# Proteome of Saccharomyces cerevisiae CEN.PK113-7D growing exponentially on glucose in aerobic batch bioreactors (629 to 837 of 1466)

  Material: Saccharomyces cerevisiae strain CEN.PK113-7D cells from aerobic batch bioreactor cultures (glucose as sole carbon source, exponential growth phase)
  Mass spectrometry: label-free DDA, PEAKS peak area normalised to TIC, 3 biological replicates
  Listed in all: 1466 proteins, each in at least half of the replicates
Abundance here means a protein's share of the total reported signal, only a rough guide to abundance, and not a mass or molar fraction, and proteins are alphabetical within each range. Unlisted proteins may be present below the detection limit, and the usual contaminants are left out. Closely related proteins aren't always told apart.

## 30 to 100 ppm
{"symbol": "AAH1", "accession": "P53909"}
{"symbol": "ABF1", "accession": "P14164"}
{"symbol": "AHA1", "accession": "Q12449"}
{"symbol": "AMD1", "accession": "P15274"}
{"symbol": "APE2", "accession": "P32454"}
{"symbol": "ARD1", "accession": "P07347"}
{"symbol": "ARF1", "accession": "P11076"}
{"symbol": "ARL1", "accession": "P38116"}
{"symbol": "ARP9", "accession": "Q05123"}
{"symbol": "ARX1", "accession": "Q03862"}
{"symbol": "ASP1", "accession": "P38986"}
{"symbol": "ATP15", "accession": "P21306"}
{"symbol": "ATP19", "accession": "P81451"}
{"symbol": "BMH1", "accession": "P29311"}
{"symbol": "BMS1", "accession": "Q08965"}
{"symbol": "BNA6", "accession": "P43619"}
{"symbol": "BOI1", "accession": "P38041"}
{"symbol": "BRE5", "accession": "P53741"}
{"symbol": "BUD27", "accession": "P43573"}
{"symbol": "CAT2", "accession": "P32796"}
{"symbol": "CDS1", "accession": "P38221"}
{"symbol": "CHC1", "accession": "P22137"}
{"symbol": "CHS5", "accession": "Q12114"}
{"symbol": "CKS1", "accession": "P20486"}
{"symbol": "CNB1", "accession": "P25296"}
{"symbol": "COX13", "accession": "P32799"}
{"symbol": "COX5A", "accession": "P00424"}
{"symbol": "CPR5", "accession": "P35176"}
{"symbol": "CPR6", "accession": "P53691"}
{"symbol": "CST6", "accession": "P40535"}
{"symbol": "CTA1", "accession": "P15202"}
{"symbol": "CUB1", "accession": "Q08977"}
{"symbol": "CUE1", "accession": "P38428"}
{"symbol": "CYC8", "accession": "P14922"}
{"symbol": "DBP6", "accession": "P53734"}
{"symbol": "DDR48", "accession": "P18899"}
{"symbol": "DOA1", "accession": "P36037"}
{"symbol": "DPH5", "accession": "P32469"}
{"symbol": "DUS3", "accession": "Q06053"}
{"symbol": "ENT5", "accession": "Q03769"}
{"symbol": "ETR1", "accession": "P38071"}
{"symbol": "EXG1", "accession": "P23776"}
{"symbol": "FCP1", "accession": "Q03254"}
{"symbol": "FCY1", "accession": "Q12178"}
{"symbol": "FLC3", "accession": "P53121"}
{"symbol": "FSF1", "accession": "Q12029"}
{"symbol": "FYV8", "accession": "P46949"}
{"symbol": "GBP2", "accession": "P25555"}
{"symbol": "GCD11", "accession": "P32481"}
{"symbol": "GCN1", "accession": "P33892"}
{"symbol": "GCN20", "accession": "P43535"}
{"symbol": "GDI1", "accession": "P39958"}
{"symbol": "GIS2", "accession": "P53849"}
{"symbol": "GLY1", "accession": "P37303"}
{"symbol": "HCA4", "accession": "P20448"}
{"symbol": "HIS1", "accession": "P00498"}
{"symbol": "HIS6", "accession": "P40545"}
{"symbol": "HMO1", "accession": "Q03973"}
{"symbol": "KEL1", "accession": "P38853"}
{"symbol": "KGD2", "accession": "P19262"}
{"symbol": "LDB19", "accession": "Q12502"}
{"symbol": "LEO1", "accession": "P38439"}
{"symbol": "LSB3", "accession": "P43603"}
{"symbol": "LSM6", "accession": "Q06406"}
{"symbol": "LSP1", "accession": "Q12230"}
{"symbol": "MAK21", "accession": "Q12176"}
{"symbol": "MAP1", "accession": "Q01662"}
{"symbol": "MDJ1", "accession": "P35191"}
{"symbol": "MDM38", "accession": "Q08179"}
{"symbol": "MGE1", "accession": "P38523"}
{"symbol": "MLP1", "accession": "Q02455"}
{"symbol": "MPP10", "accession": "P47083"}
{"symbol": "MRD1", "accession": "Q06106"}
{"symbol": "MRI1", "accession": "Q06489"}
{"symbol": "MRP20", "accession": "P32387"}
{"symbol": "MRPL13", "accession": "Q02204"}
{"symbol": "MRPL40", "accession": "P36534"}
{"symbol": "MTC1", "accession": "P47018"}
{"symbol": "MTR3", "accession": "P48240"}
{"symbol": "MYO5", "accession": "Q04439"}
{"symbol": "NAB2", "accession": "P32505"}
{"symbol": "NCE103", "accession": "P53615"}
{"symbol": "NDE1", "accession": "P40215"}
{"symbol": "NFS1", "accession": "P25374"}
{"symbol": "NFU1", "accession": "P32860"}
{"symbol": "NOC2", "accession": "P39744"}
{"symbol": "NOP12", "accession": "Q08208"}
{"symbol": "NOP16", "accession": "P40007"}
{"symbol": "NOP2", "accession": "P40991"}
{"symbol": "NOP6", "accession": "Q07623"}
{"symbol": "NOT3", "accession": "P06102"}
{"symbol": "NPA3", "accession": "P47122"}
{"symbol": "NRP1", "accession": "P32770"}
{"symbol": "NUG1", "accession": "P40010"}
{"symbol": "NUP53", "accession": "Q03790"}
{"symbol": "NUP60", "accession": "P39705"}
{"symbol": "OLE1", "accession": "P21147"}
{"symbol": "OSH7", "accession": "P38755"}
{"symbol": "PAC10", "accession": "P48363"}
{"symbol": "PAM16", "accession": "P42949"}
{"symbol": "PAT1", "accession": "P25644"}
{"symbol": "PCS60", "accession": "P38137"}
{"symbol": "PDR16", "accession": "P53860"}
{"symbol": "PGA3", "accession": "Q12746"}
{"symbol": "PHB2", "accession": "P50085"}
{"symbol": "PHO91", "accession": "P27514"}
{"symbol": "PIN4", "accession": "P34217"}
{"symbol": "PMT2", "accession": "P31382"}
{"symbol": "POB3", "accession": "Q04636"}
{"symbol": "PPH22", "accession": "P23595"}
{"symbol": "PPT1", "accession": "P53043"}
{"symbol": "PRD1", "accession": "P25375"}
{"symbol": "PRE6", "accession": "P40303"}
{"symbol": "PRE7", "accession": "P23724"}
{"symbol": "PRO1", "accession": "P32264"}
{"symbol": "PRP43", "accession": "P53131"}
{"symbol": "PTC2", "accession": "P39966"}
{"symbol": "PYC2", "accession": "P32327"}
{"symbol": "RAP1", "accession": "P11938"}
{"symbol": "RAS2", "accession": "P01120"}
{"symbol": "RET1", "accession": "P22276"}
{"symbol": "RET3", "accession": "P53600"}
{"symbol": "RFA1", "accession": "P22336"}
{"symbol": "RIM1", "accession": "P32445"}
{"symbol": "RIP1", "accession": "P08067"}
{"symbol": "RPA12", "accession": "P32529"}
{"symbol": "RPB9", "accession": "P27999"}
{"symbol": "RPC11", "accession": "Q04307"}
{"symbol": "RPC82", "accession": "P32349"}
{"symbol": "RPL16A", "accession": "P26784"}
{"symbol": "RPL21A", "accession": "Q02753"}
{"symbol": "RPL22B", "accession": "P56628"}
{"symbol": "RPL33A", "accession": "P05744"}
{"symbol": "RPL40B", "accession": "P0CH09"}
{"symbol": "RPN11", "accession": "P43588"}
{"symbol": "RPN13", "accession": "O13563"}
{"symbol": "RPN5", "accession": "Q12250"}
{"symbol": "RPO21", "accession": "P04050"}
{"symbol": "RPS1B", "accession": "P23248"}
{"symbol": "RPT3", "accession": "P33298"}
{"symbol": "RPT4", "accession": "P53549"}
{"symbol": "RRP12", "accession": "Q12754"}
{"symbol": "RRP3", "accession": "P38712"}
{"symbol": "RSA3", "accession": "Q05942"}
{"symbol": "RSA4", "accession": "P25382"}
{"symbol": "RVB1", "accession": "Q03940"}
{"symbol": "SAR1", "accession": "P20606"}
{"symbol": "SAS10", "accession": "Q12136"}
{"symbol": "SDA1", "accession": "P53313"}
{"symbol": "SDC1", "accession": "Q03323"}
{"symbol": "SEC26", "accession": "P41810"}
{"symbol": "SEC27", "accession": "P41811"}
{"symbol": "SFM1", "accession": "Q12314"}
{"symbol": "SGN1", "accession": "P40561"}
{"symbol": "SHS1", "accession": "Q07657"}
{"symbol": "SIS2", "accession": "P36024"}
{"symbol": "SLA2", "accession": "P33338"}
{"symbol": "SLF1", "accession": "Q12034"}
{"symbol": "SMY2", "accession": "P32909"}
{"symbol": "SNF7", "accession": "P39929"}
{"symbol": "SOD2", "accession": "P00447"}
{"symbol": "SRP101", "accession": "P32916"}
{"symbol": "SRP68", "accession": "P38687"}
{"symbol": "SSO1", "accession": "P32867"}
{"symbol": "SSP120", "accession": "P39931"}
{"symbol": "STE20", "accession": "Q03497"}
{"symbol": "SUP45", "accession": "P12385"}
{"symbol": "SXM1", "accession": "Q04175"}
{"symbol": "SYH1", "accession": "Q02875"}
{"symbol": "TAF12", "accession": "Q03761"}
{"symbol": "TAF14", "accession": "P35189"}
{"symbol": "TAF4", "accession": "P50105"}
{"symbol": "TCB3", "accession": "Q03640"}
{"symbol": "TDH1", "accession": "P00360"}
{"symbol": "THR1", "accession": "P17423"}
{"symbol": "TIF11", "accession": "P38912"}
{"symbol": "TIF6", "accession": "Q12522"}
{"symbol": "TIM13", "accession": "P53299"}
{"symbol": "TMA22", "accession": "P47089"}
{"symbol": "TMA46", "accession": "Q12000"}
{"symbol": "TOM20", "accession": "P35180"}
{"symbol": "TOM22", "accession": "P49334"}
{"symbol": "TOS1", "accession": "P38288"}
{"symbol": "TRM82", "accession": "Q03774"}
{"symbol": "TUB1", "accession": "P09733"}
{"symbol": "TWF1", "accession": "P53250"}
{"symbol": "UFD1", "accession": "P53044"}
{"symbol": "URA4", "accession": "P20051"}
{"symbol": "UTP13", "accession": "Q05946"}
{"symbol": "UTP15", "accession": "Q04305"}
{"symbol": "UTP18", "accession": "P40362"}
{"symbol": "VAC17", "accession": "P25591"}
{"symbol": "VPS60", "accession": "Q03390"}
{"symbol": "VRP1", "accession": "P37370"}
{"symbol": "YFR006W", "accession": "P43590"}
{"symbol": "YGL242C", "accession": "P53066"}
{"symbol": "YGR130C", "accession": "P53278"}
{"symbol": "YKR018C", "accession": "P36114"}
{"symbol": "YKT6", "accession": "P36015"}
{"symbol": "YLR257W", "accession": "Q06146"}
{"symbol": "YLR361C-A", "accession": "Q3E795"}
{"symbol": "YMR099C", "accession": "Q03161"}
{"symbol": "YNK1", "accession": "P36010"}
{"symbol": "YNR021W", "accession": "P53723"}
{"symbol": "YNR034W-A", "accession": "Q3E841"}
{"symbol": "YPL225W", "accession": "Q08971"}
{"symbol": "YPT31", "accession": "P38555"}
{"symbol": "ZPR1", "accession": "P53303"}
{"symbol": "ZRC1", "accession": "P20107"}